**RTNLB2 – Reticulon-like protein B2, Arabidopsis thaliana**

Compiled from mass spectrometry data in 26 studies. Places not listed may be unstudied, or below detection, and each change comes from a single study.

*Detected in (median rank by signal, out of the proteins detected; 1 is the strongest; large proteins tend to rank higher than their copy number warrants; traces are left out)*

- seed: #470 of 4400 (2 studies, 110 to 830)
- mature pollen: #460 of 3700 (1 study)
- root: #1200 of 6100 (2 studies, 210 to 2200)
- cultured cells: #1300 of 3500 (3 studies, 460 to 4600)
- seedling: #2200 of 5000 (7 studies, 230 to 4300)
- cell suspension culture: #2200 of 4800 (1 study)
- whole plant: #2900 of 4600 (3 studies, 2200 to 4100)

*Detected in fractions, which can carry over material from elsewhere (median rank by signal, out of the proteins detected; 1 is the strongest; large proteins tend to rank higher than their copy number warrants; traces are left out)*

- cell suspension culture, soluble fraction: #710 of 6000 (1 study)
- seed, polysomes: #800 of 5300 (1 study)
- seed, monosomes: #980 of 6300 (1 study)
- root, plasma membrane: #1300 of 4800 (1 study)

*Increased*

- phosphate vs phosphate-starved — Arabidopsis thaliana suspension cell cultures — 2.2x (n=4)
- 8 h high light vs normal light — leaves of 5-week-old Arabidopsis thaliana Col-0 plants — 2.8x (n=4)
- 90 min twilight vs 0 min twilight in wild type — rosettes of Arabidopsis thaliana Col-0 plants grown in 12 h light/12 h dark — 2.2x (n=4)

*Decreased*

- 24 h white light vs 0 h (etiolated) — whole seedlings of Arabidopsis thaliana Col-0 grown 3 days in the dark — 1.5x (n=3)
- 48 h white light vs 0 h (etiolated) — whole seedlings of Arabidopsis thaliana Col-0 grown 3 days in the dark — 2.1x (n=3)
- 72 h white light vs 0 h (etiolated) — whole seedlings of Arabidopsis thaliana Col-0 grown 3 days in the dark — 2.8x (n=3)
- 96 h white light vs 0 h (etiolated) — whole seedlings of Arabidopsis thaliana Col-0 grown 3 days in the dark — 3.1x (n=3)

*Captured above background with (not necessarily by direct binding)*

- CASP1-TurboID vs plasma membrane TurboID (SYP122) — streptavidin pull-downs from roots of Arabidopsis thaliana seedlings fed biotin — quantified only in CASP1-TurboID (n=3)
- ACINUS-TurboID vs TurboID-YFP control — streptavidin pull-downs from 10-day-old Arabidopsis thaliana seedlings — 3.3x (n=3)